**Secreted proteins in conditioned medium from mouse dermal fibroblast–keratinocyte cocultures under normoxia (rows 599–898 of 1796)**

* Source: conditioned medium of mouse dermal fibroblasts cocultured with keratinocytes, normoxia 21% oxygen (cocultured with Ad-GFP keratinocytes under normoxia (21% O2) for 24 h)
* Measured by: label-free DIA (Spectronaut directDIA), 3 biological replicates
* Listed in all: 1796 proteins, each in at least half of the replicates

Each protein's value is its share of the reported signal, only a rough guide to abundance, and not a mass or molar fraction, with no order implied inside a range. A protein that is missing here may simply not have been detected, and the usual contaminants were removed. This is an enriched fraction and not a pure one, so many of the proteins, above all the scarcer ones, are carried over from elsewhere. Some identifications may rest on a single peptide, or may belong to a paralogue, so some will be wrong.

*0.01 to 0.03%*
gene_name	accession	name	known_location
Acly	Q91V92	ATP-citrate synthase	cytoplasm and cytosol
Aco2	Q99KI0	Aconitate hydratase, mitochondrial	mitochondrion
Acot7	Q91V12	Cytosolic acyl coenzyme A thioester hydrolase	cytoplasm and cytosol
Acp1	Q9D358	Low molecular weight phosphotyrosine protein phosphatase	cytoplasm
Actr1a	P61164	Alpha-centractin	cytoplasm and cytoskeleton
Adam10	O35598	Disintegrin and metalloproteinase domain-containing protein 10	cell membrane and Golgi
Adamts12	Q811B3	A disintegrin and metalloproteinase with thrombospondin motifs 12	secreted and extracellular space
Adh5	P28474	Alcohol dehydrogenase class-3	cytoplasm
Adrm1	Q9JKV1	Proteasomal ubiquitin receptor ADRM1	cytoplasm and nucleus
Adss2	P46664	Adenylosuccinate synthetase isozyme 2	cytoplasm and mitochondrion
Aga	Q64191	N(4)-(beta-N-acetylglucosaminyl)-L-asparaginase	lysosome
Ak1	Q9R0Y5	Adenylate kinase isoenzyme 1	cytoplasm
Alyref	O08583	THO complex subunit 4	nucleus and cytoplasm
Anp32a	O35381	Acidic leucine-rich nuclear phosphoprotein 32 family member A	nucleus and cytoplasm
Anp32b	Q9EST5	Acidic leucine-rich nuclear phosphoprotein 32 family member B	nucleus
Anxa6	P14824	Annexin A6	cytoplasm and melanosome
Ap1b1	O35643	AP-1 complex subunit beta-1	cytoplasmic vesicle and clathrin-coated vesicle membrane
Ap2m1	P84091	AP-2 complex subunit mu	cell membrane and membrane
Arf4	P61750	ADP-ribosylation factor 4	Golgi and membrane
Arg1	Q61176	Arginase-1	cytoplasm and cytoplasmic granule
Arhgap1	Q5FWK3	Rho GTPase-activating protein 1	cytoplasm
Asns	Q61024	Asparagine synthetase [glutamine-hydrolyzing]	
Atox1	O08997	Copper transport protein ATOX1	
Atp1a1	Q8VDN2	Sodium/potassium-transporting ATPase subunit alpha-1	cell membrane and basolateral cell membrane
Atp5f1d	Q9D3D9	ATP synthase F(1) complex subunit delta, mitochondrial	mitochondrion
Atp6v1a	P50516	V-type proton ATPase catalytic subunit A	cytoplasm and cytosol
Atp6v1b2	P62814	V-type proton ATPase subunit B, brain isoform	apical cell membrane and melanosome
B4gat1	Q8BWP8	Beta-1,4-glucuronyltransferase 1	Golgi
Bcat1	P24288	Branched-chain-amino-acid aminotransferase, cytosolic	cytoplasm
Blmh	Q8R016	Bleomycin hydrolase	cytoplasm and cytoplasmic granule
Blvrb	Q923D2	Flavin reductase (NADPH)	cytoplasm
C1qtnf1	Q9QXP7	Complement C1q tumor necrosis factor-related protein 1	secreted
Capn2	O08529	Calpain-2 catalytic subunit	cytoplasm and cell membrane
Capns1	O88456	Calpain small subunit 1	cytoplasm and cell membrane
Cast	P51125	Calpastatin	
Cavin1	O54724	Caveolae-associated protein 1	membrane and caveola
Ccn5	Q9Z0G4	CCN family member 5	secreted
Cd81	P35762	CD81 antigen	cell membrane and basolateral cell membrane
Cdc42	P60766	Cell division control protein 42 homolog	cell membrane and midbody
Cdh3	P10287	Cadherin-3	cell membrane
Chit1	Q9D7Q1	Chitotriosidase-1	secreted and lysosome
Ckap4	Q8BMK4	Cytoskeleton-associated protein 4	endoplasmic reticulum and cell membrane
Cmpk1	Q9DBP5	UMP-CMP kinase	nucleus and cytoplasm
Cnn1	Q08091	Calponin-1	
Cnpy2	Q9QXT0	Protein canopy homolog 2	endoplasmic reticulum
Col15a1	O35206	Collagen alpha-1(XV) chain	secreted and extracellular space
Col16a1	Q8BLX7	Collagen alpha-1(XVI) chain	secreted and extracellular space
Copb1	Q9JIF7	Coatomer subunit beta	cytoplasm and Golgi
Copg1	Q9QZE5	Coatomer subunit gamma-1	cytoplasm and cytosol
Coro1b	Q9WUM3	Coronin-1B	cytoplasm and cytoskeleton
Cp	Q61147	Ceruloplasmin	secreted
Cpq	Q9WVJ3	Carboxypeptidase Q	endoplasmic reticulum and Golgi
Crispld2	Q8BZQ2	Cysteine-rich secretory protein LCCL domain-containing 2	secreted
Crk	Q64010	Adapter molecule crk	cytoplasm and cell membrane
Cstdc1	Q8VII3	Cystatin domain-containing protein 1	secreted
Ctbs	Q8R242	Di-N-acetylchitobiase	lysosome
Ctla2a	P12399	Protein CTLA-2-alpha	secreted
Cxcl3	Q6W5C0	C-X-C motif chemokine 3	secreted
Cycs	P62897	Cytochrome c, somatic	mitochondrion
Dct	P29812	L-dopachrome tautomerase	melanosome membrane and melanosome
Dctn2	Q99KJ8	Dynactin subunit 2	cytoplasm and cytoskeleton
Ddb1	Q3U1J4	DNA damage-binding protein 1	cytoplasm and nucleus
Ddr1	Q03146	Epithelial discoidin domain-containing receptor 1	cell membrane
Ddt	O35215	D-dopachrome decarboxylase	cytoplasm
Dld	O08749	Dihydrolipoyl dehydrogenase, mitochondrial	mitochondrion and nucleus
Dnajc3	Q91YW3	DnaJ homolog subfamily C member 3	endoplasmic reticulum
Dnase1l3	O55070	Deoxyribonuclease gamma	nucleus and endoplasmic reticulum
Dync1h1	Q9JHU4	Cytoplasmic dynein 1 heavy chain 1	cytoplasm and cytoskeleton
Edf1	Q9JMG1	Endothelial differentiation-related factor 1	cytoplasm and nucleus
Egfr	Q01279	Epidermal growth factor receptor	cell membrane and endoplasmic reticulum
Ehd1	Q9WVK4	EH domain-containing protein 1	recycling endosome membrane and early endosome membrane
Eif3a	P23116	Eukaryotic translation initiation factor 3 subunit A	cytoplasm and cytoskeleton
Eif3b	Q8JZQ9	Eukaryotic translation initiation factor 3 subunit B	cytoplasm and stress granule
Eif3e	P60229	Eukaryotic translation initiation factor 3 subunit E	cytoplasm and nucleus
Eif3g	Q9Z1D1	Eukaryotic translation initiation factor 3 subunit G	cytoplasm and nucleus
Eif3i	Q9QZD9	Eukaryotic translation initiation factor 3 subunit I	cytoplasm
Eif4b	Q8BGD9	Eukaryotic translation initiation factor 4B	
Epb41l2	O70318	Band 4.1-like protein 2	cytoplasm and cytoskeleton
Eprs1	Q8CGC7	Bifunctional glutamate/proline--tRNA ligase	cytoplasm and cytosol
Etf1	Q8BWY3	Eukaryotic peptide chain release factor subunit 1	cytoplasm
Ewsr1	Q61545	RNA-binding protein EWS	nucleus and cytoplasm
Ext1	P97464	Exostosin-1	Golgi and endoplasmic reticulum
Ext2	P70428	Exostosin-2	Golgi and endoplasmic reticulum
Ezr	P26040	Ezrin	apical cell membrane and cell projection
Fah	P35505	Fumarylacetoacetase	
Fbxl4	Q8BH70	F-box/LRR-repeat protein 4	cytoplasm and nucleus
Fdps	Q920E5	Farnesyl pyrophosphate synthase	cytoplasm
Fh	P97807	Fumarate hydratase, mitochondrial	mitochondrion and cytoplasm
Fhl2	O70433	Four and a half LIM domains protein 2	cytoplasm and nucleus
Fkbp2	P45878	Peptidyl-prolyl cis-trans isomerase FKBP2	endoplasmic reticulum
Fkbp3	Q62446	Peptidyl-prolyl cis-trans isomerase FKBP3	nucleus
Fkbp4	P30416	Peptidyl-prolyl cis-trans isomerase FKBP4	cytoplasm and cytosol
Fkbp7	O54998	Peptidyl-prolyl cis-trans isomerase FKBP7	endoplasmic reticulum
Flrt2	Q8BLU0	Leucine-rich repeat transmembrane protein FLRT2	cell membrane and endoplasmic reticulum
Fth1	P09528	Ferritin heavy chain	cytoplasm and cytoplasmic vesicle
G3bp1	P97855	Ras GTPase-activating protein-binding protein 1	cytoplasm and cytosol
Galnt2	Q6PB93	Polypeptide N-acetylgalactosaminyltransferase 2	Golgi and secreted
Gart	Q64737	Trifunctional purine biosynthetic protein adenosine-3	
Gba1	P17439	Lysosomal acid glucosylceramidase	lysosome
Gdi1	P50396	Rab GDP dissociation inhibitor alpha	cytoplasm and Golgi
Glrx	Q9QUH0	Glutaredoxin-1	cytoplasm
Gmfb	Q9CQI3	Glia maturation factor beta	
Gpc1	Q9QZF2	Glypican-1	cell membrane and endosome
Gpx6	Q91WR8	Glutathione peroxidase 6	secreted
Grem1	O70326	Gremlin-1	secreted
Gstm1	P10649	Glutathione S-transferase Mu 1	cytoplasm
Gusb	P12265	Beta-glucuronidase	lysosome and endoplasmic reticulum
H2-L	P01897	H-2 class I histocompatibility antigen, L-D alpha chain	membrane
H2-Q8	P14430	H-2 class I histocompatibility antigen, Q8 alpha chain	membrane
Hadh	Q61425	Hydroxyacyl-coenzyme A dehydrogenase, mitochondrial	mitochondrion and nucleus
Hnrnpc	Q9Z204	Heterogeneous nuclear ribonucleoproteins C1/C2	nucleus
Hnrnph1	O35737	Heterogeneous nuclear ribonucleoprotein H	nucleus and nucleoplasm
Hnrnpl	Q8R081	Heterogeneous nuclear ribonucleoprotein L	nucleus and nucleoplasm
Hoga1	Q9DCU9	4-hydroxy-2-oxoglutarate aldolase, mitochondrial	mitochondrion
Hprt1	P00493	Hypoxanthine-guanine phosphoribosyltransferase	cytoplasm
Hsph1	Q61699	Heat shock protein 105 kDa	cytoplasm and nucleus
Icam1	P13597	Intercellular adhesion molecule 1	membrane
Idi1	P58044	Isopentenyl-diphosphate Delta-isomerase 1	peroxisome
Ifitm2/Ifitm3	Q99J93	Interferon-induced transmembrane protein 2	cell membrane and lysosome
Igf1	P05017	Insulin-like growth factor 1	secreted
Igfbp4	P47879	Insulin-like growth factor-binding protein 4	secreted
Impa1	O55023	Inositol monophosphatase 1	cytoplasm
Ipo5	Q8BKC5	Importin-5	cytoplasm and nucleus
Itga11	P61622	Integrin alpha-11	membrane
Itga5	P11688	Integrin alpha-5	cell membrane and cell junction
Kars1	Q99MN1	Lysine--tRNA ligase	cytoplasm and cytosol
Khsrp	Q3U0V1	Far upstream element-binding protein 2	nucleus and cytoplasm
Lap3	Q9CPY7	Cytosol aminopeptidase	cytoplasm
Lfng	O09010	Beta-1,3-N-acetylglucosaminyltransferase lunatic fringe	Golgi
Lgmn	O89017	Legumain	lysosome
Lipg	Q9WVG5	Endothelial lipase	secreted
Lpp	Q8BFW7	Lipoma-preferred partner homolog	nucleus and cytoplasm
Lrp1	Q91ZX7	Prolow-density lipoprotein receptor-related protein 1	cell membrane and membrane
Lrrc15	Q80X72	Leucine-rich repeat-containing protein 15	cell membrane
Lsr	Q99KG5	Lipolysis-stimulated lipoprotein receptor	cell membrane and cell junction
Lta4h	P24527	Leukotriene A-4 hydrolase	cytoplasm
Lxn	P70202	Latexin	cytoplasm
Lyz1	P17897	Lysozyme C-1	secreted
Man1a1	P45700	Mannosyl-oligosaccharide 1,2-alpha-mannosidase IA	Golgi
Man2a1	P27046	Alpha-mannosidase 2	Golgi
Man2b1	O09159	Lysosomal alpha-mannosidase	lysosome
Man2b2	O54782	Epididymis-specific alpha-mannosidase	secreted
Map1lc3b	Q9CQV6	Microtubule-associated protein 1 light chain 3 beta	cytoplasmic vesicle and autophagosome membrane
Map6	Q7TSJ2	Microtubule-associated protein 6	cytoplasm and cytoskeleton
Mapk1	P63085	Mitogen-activated protein kinase 1	cytoplasm and cytoskeleton
Mapre1	Q61166	Microtubule-associated protein RP/EB family member 1	cytoplasm and cytoskeleton
Marcks	P26645	Myristoylated alanine-rich C-kinase substrate	cell membrane and cytoplasm
Mcam	Q8R2Y2	Cell surface glycoprotein MUC18	membrane
Me1	P06801	NADP-dependent malic enzyme	cytoplasm
Metrnl	Q8VE43	Meteorin-like protein	secreted
Mfap5	Q9QZJ6	Microfibrillar-associated protein 5	secreted and extracellular space
Minpp1	Q9Z2L6	Multiple inositol polyphosphate phosphatase 1	endoplasmic reticulum and secreted
Mmp13	P33435	Collagenase 3	secreted and extracellular space
Mt1	P02802	Metallothionein-1	
Myadm	O35682	Myeloid-associated differentiation marker	membrane
Naca	P70670	Nascent polypeptide-associated complex subunit alpha, muscle-specific form	cytoplasm and nucleus
Naga	Q9QWR8	Alpha-N-acetylgalactosaminidase	lysosome
Nap1l1	P28656	Nucleosome assembly protein 1-like 1	nucleus and cytoplasm
Nedd4	P46935	E3 ubiquitin-protein ligase NEDD4	cytoplasm and nucleus
Niban2	Q8R1F1	Protein Niban 2	cytoplasm and cytosol
Nmt1	O70310	Glycylpeptide N-tetradecanoyltransferase 1	cytoplasm and cytosol
Nono	Q99K48	Non-POU domain-containing octamer-binding protein	nucleus and nucleolus
Npepps	Q11011	Puromycin-sensitive aminopeptidase	cytoplasm and cytosol
Ostf1	Q62422	Osteoclast-stimulating factor 1	cytoplasm
Otub1	Q7TQI3	Ubiquitin thioesterase OTUB1	cytoplasm
Oxct1	Q9D0K2	Succinyl-CoA:3-ketoacid coenzyme A transferase 1, mitochondrial	mitochondrion
P3h1	Q3V1T4	Prolyl 3-hydroxylase 1	endoplasmic reticulum and secreted
Pafah1b1	P63005	Platelet-activating factor acetylhydrolase IB subunit beta	cytoplasm and cytoskeleton
Pafah1b2	Q61206	Platelet-activating factor acetylhydrolase IB subunit alpha2	cytoplasm
Pak2	Q8CIN4	Serine/threonine-protein kinase PAK 2	cytoplasm and nucleus
Pam	P97467	Peptidyl-glycine alpha-amidating monooxygenase	cytoplasmic vesicle and secretory vesicle membrane
Pappa	Q8R4K8	Pappalysin-1	secreted
Pcsk9	Q80W65	Proprotein convertase subtilisin/kexin type 9	cytoplasm and secreted
Pdgfrl	Q6PE55	Platelet-derived growth factor receptor-like protein	secreted
Pgm1	Q9D0F9	Phosphoglucomutase-1	cytoplasm
Pgm2	Q7TSV4	Phosphopentomutase	cytoplasm and cytosol
Phgdh	Q61753	D-3-phosphoglycerate dehydrogenase	
Picalm	Q7M6Y3	Phosphatidylinositol-binding clathrin assembly protein	cell membrane and membrane
Pitpnb	P53811	Phosphatidylinositol transfer protein beta isoform	Golgi and endoplasmic reticulum
Pla2g7	Q60963	Platelet-activating factor acetylhydrolase	secreted and extracellular space
Plbd2	Q3TCN2	Putative phospholipase B-like 2	lysosome
Pld3	O35405	5'-3' exonuclease PLD3	endoplasmic reticulum and lysosome
Plxdc2	Q9DC11	Plexin domain-containing protein 2	membrane
Ppa1	Q9D819	Inorganic pyrophosphatase	cytoplasm
Ppp1cc	P63087	Serine/threonine-protein phosphatase PP1-gamma catalytic subunit	cytoplasm and nucleus
Ppp2ca	P63330	Serine/threonine-protein phosphatase 2A catalytic subunit alpha isoform	cytoplasm and nucleus
Ppt1	O88531	Palmitoyl-protein thioesterase 1	lysosome and secreted
Prdx3	P20108	Thioredoxin-dependent peroxide reductase, mitochondrial	mitochondrion and cytoplasm
Prep	Q9QUR6	Prolyl endopeptidase	cytoplasm
Prl2c2/Prl2c3	P04095	Prolactin-2C2	secreted and endoplasmic reticulum
Prmt1	Q9JIF0	Protein arginine N-methyltransferase 1	nucleus and nucleoplasm
Prpf19	Q99KP6	Pre-mRNA-processing factor 19	nucleus and nucleoplasm
Psmb8	P28063	Proteasome subunit beta type-8	cytoplasm and nucleus
Psmd1	Q3TXS7	26S proteasome non-ATPase regulatory subunit 1	
Psmd11	Q8BG32	26S proteasome non-ATPase regulatory subunit 11	
Psmd12	Q9D8W5	26S proteasome non-ATPase regulatory subunit 12	
Psmd13	Q9WVJ2	26S proteasome non-ATPase regulatory subunit 13	
Psmd14	O35593	26S proteasome non-ATPase regulatory subunit 14	
Psmd2	Q8VDM4	26S proteasome non-ATPase regulatory subunit 2	
Psmd6	Q99JI4	26S proteasome non-ATPase regulatory subunit 6	
Psme1	P97371	Proteasome activator complex subunit 1	
Psme2	P97372	Proteasome activator complex subunit 2	
Ptbp1	P17225	Polypyrimidine tract-binding protein 1	nucleus
Ptprf	A2A8L5	Receptor-type tyrosine-protein phosphatase F	membrane
Ptprk	P35822	Receptor-type tyrosine-protein phosphatase kappa	membrane
Pygb	Q8CI94	Glycogen phosphorylase, brain form	
Rab7a	P51150	Ras-related protein Rab-7a	cytoplasmic vesicle and phagosome membrane
Rad23b	P54728	UV excision repair protein RAD23 homolog B	nucleus and cytoplasm
Rap1b	Q99JI6	Ras-related protein Rap-1b	cell membrane and cytoplasm
Rarres2	Q9DD06	Retinoic acid receptor responder protein 2	secreted
Rbmxl1	Q91VM5	RNA binding motif protein, X-linked-like-1	nucleus
Rnh1	Q91VI7	Ribonuclease inhibitor	cytoplasm and nucleus
Rnpep	Q8VCT3	Aminopeptidase B	secreted
Rpl14	Q9CR57	Large ribosomal subunit protein eL14	cytoplasm
Rpl15	Q9CZM2	Large ribosomal subunit protein eL15	cytoplasm
Rpl19	P84099	Large ribosomal subunit protein eL19	cytoplasm
Rpl22	P67984	Large ribosomal subunit protein eL22	cytoplasm
Rpl23	P62830	Large ribosomal subunit protein uL14	cytoplasm
Rpl35a	O55142	Large ribosomal subunit protein eL33	cytoplasm
Rpl6	P47911	Large ribosomal subunit protein eL6	cytoplasm and cytosol
Rpl8	P62918	Large ribosomal subunit protein uL2	cytoplasm
Rps14	P62264	Small ribosomal subunit protein uS11	cytoplasm and nucleus
Rps18	P62270	Small ribosomal subunit protein uS13	cytoplasm
Rps2	P25444	Small ribosomal subunit protein uS5	cytoplasm and nucleus
Rps20	P60867	Small ribosomal subunit protein uS10	cytoplasm
Rps27/Rps27l	Q6ZWU9	Small ribosomal subunit protein eS27	cytoplasm and nucleus
Rps3a	P97351	Small ribosomal subunit protein eS1	cytoplasm and nucleus
Rps4x	P62702	Small ribosomal subunit protein eS4	cytoplasm and nucleus
Rps5	P97461	Small ribosomal subunit protein uS7	cytoplasm and nucleus
Rps6	P62754	Small ribosomal subunit protein eS6	cytoplasm and nucleus
Rps8	P62242	Small ribosomal subunit protein eS8	cytoplasm and membrane
Ruvbl1	P60122	RuvB-like 1	nucleus and nucleoplasm
S100a11	P50543	Protein S100-A11	cytoplasm and nucleus
Sars1	P26638	Serine--tRNA ligase, cytoplasmic	cytoplasm and nucleus
Scp2	P32020	Sterol carrier protein 2	cytoplasm and peroxisome
Scpep1	Q920A5	Retinoid-inducible serine carboxypeptidase	secreted
Sdcbp	O08992	Syntenin-1	cell junction and focal adhesion
Sec13	Q9D1M0	Protein SEC13 homolog	cytoplasmic vesicle and copii-coated vesicle membrane
Sec31a	Q3UPL0	Protein transport protein Sec31A	cytoplasm and cytoplasmic vesicle
Sema3c	Q62181	Semaphorin-3C	secreted
Serf1/Serf2	O88892	Small EDRK-rich factor 1	cytoplasm and cytosol
Serpina3n	Q91WP6	Serine protease inhibitor A3N	secreted
Serpinb5	P70124	Serpin B5	secreted and extracellular space
Sfpq	Q8VIJ6	Splicing factor, proline- and glutamine-rich	nucleus and cytoplasm
Shmt2	Q9CZN7	Serine hydroxymethyltransferase, mitochondrial	mitochondrion and cytoplasm
Sil1	Q9EPK6	Nucleotide exchange factor SIL1	endoplasmic reticulum
Slc25a4	P48962	ADP/ATP translocase 1	mitochondrion and membrane
Slit2	Q9R1B9	Slit homolog 2 protein	secreted
Smoc2	Q8CD91	SPARC-related modular calcium-binding protein 2	secreted and extracellular space
Snrpb/Snrpn	P27048	Small nuclear ribonucleoprotein-associated protein B	cytoplasm and cytosol
Snrpe	P62305	Small nuclear ribonucleoprotein E	cytoplasm and cytosol
Snx12	O70493	Sorting nexin-12	membrane
Sod2	P09671	Superoxide dismutase [Mn], mitochondrial	mitochondrion
Sod3	O09164	Extracellular superoxide dismutase [Cu-Zn]	secreted and extracellular space
Sparcl1	P70663	SPARC-like protein 1	secreted and extracellular space
Spon1	Q8VCC9	Spondin-1	secreted and extracellular space
Sptbn1	Q62261	Spectrin beta chain, non-erythrocytic 1	cytoplasm and cytoskeleton
Srpx	Q9R0M3	Sushi-repeat-containing protein SRPX	
Srsf1	Q6PDM2	Serine/arginine-rich splicing factor 1	cytoplasm and nucleus
Srsf2	Q62093	Serine/arginine-rich splicing factor 2	nucleus and nucleoplasm
St14	P56677	Suppressor of tumorigenicity 14 protein homolog	membrane
Stc2	O88452	Stanniocalcin-2	secreted
Stmn1	P54227	Stathmin	cytoplasm and cytoskeleton
Strap	Q9Z1Z2	Serine-threonine kinase receptor-associated protein	cytoplasm and nucleus
Sumo1	P63166	Small ubiquitin-related modifier 1	nucleus and cytoplasm
Tars1	Q9D0R2	Threonine--tRNA ligase 1, cytoplasmic	cytoplasm
Tgfb2	P27090	Transforming growth factor beta-2 proprotein	secreted and extracellular space
Tma7	Q8K003	Translation machinery-associated protein 7	
Tmed10	Q9D1D4	Transmembrane emp24 domain-containing protein 10	endoplasmic reticulum and Golgi
Tmpo	Q61029	Lamina-associated polypeptide 2, isoforms beta/delta/epsilon/gamma	nucleus and chromosome
Tmsb10	Q6ZWY8	Thymosin beta-10	cytoplasm and cytoskeleton
Trim28	Q62318	Transcription intermediary factor 1-beta	nucleus
Twf1	Q91YR1	Twinfilin-1	cytoplasm and cytoskeleton
Txndc12	Q9CQU0	Thioredoxin domain-containing protein 12	endoplasmic reticulum
Txndc17	Q9CQM5	Thioredoxin domain-containing protein 17	cytoplasm
Uba2	Q9Z1F9	SUMO-activating enzyme subunit 2	cytoplasm and nucleus
Ube2k	P61087	Ubiquitin-conjugating enzyme E2 K	cytoplasm
Ubqln2	Q9QZM0	Ubiquilin-2	cytoplasm and nucleus
Ufm1	P61961	Ubiquitin-fold modifier 1	nucleus and cytoplasm
Uggt1	Q6P5E4	UDP-glucose:glycoprotein glucosyltransferase 1	endoplasmic reticulum
Ugp2	Q91ZJ5	UTP--glucose-1-phosphate uridylyltransferase	cytoplasm
Usp5	P56399	Ubiquitin carboxyl-terminal hydrolase 5	cytoplasm and stress granule
Vasn	Q9CZT5	Vasorin	membrane
Vps29	Q9QZ88	Vacuolar protein sorting-associated protein 29	cytoplasm and membrane
Vps35	Q9EQH3	Vacuolar protein sorting-associated protein 35	cytoplasm and membrane
Xpnpep1	Q6P1B1	Xaa-Pro aminopeptidase 1	cytoplasm and cytosol
Ybx1	P62960	Y-box-binding protein 1	cytoplasm and nucleus
Ykt6	Q9CQW1	Synaptobrevin homolog YKT6	cytoplasm and cytosol

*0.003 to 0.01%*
gene	protein_id	description	known_location
Acp5	Q05117	Tartrate-resistant acid phosphatase type 5	lysosome
Akr1b8	P45377	Aldose reductase-related protein 2	cytoplasm
Bag3	Q9JLV1	BAG family molecular chaperone regulator 3	nucleus and cytoplasm
Bub3	Q9WVA3	Mitotic checkpoint protein BUB3	nucleus and chromosome
Eif3f	Q9DCH4	Eukaryotic translation initiation factor 3 subunit F	cytoplasm
Fhl3	Q9R059	Four and a half LIM domains protein 3	nucleus and cytoplasm
Gspt1	Q8R050	Eukaryotic peptide chain release factor GTP-binding subunit ERF3A	
Ncam1	P13595	Neural cell adhesion molecule 1	cell membrane
Psmc2	P46471	26S proteasome regulatory subunit 7	cytoplasm
Ptma	P26350	Prothymosin alpha	nucleus
Rab2a	P53994	Ras-related protein Rab-2A	endoplasmic reticulum and melanosome
Tmod3	Q9JHJ0	Tropomodulin-3	cytoplasm and cytoskeleton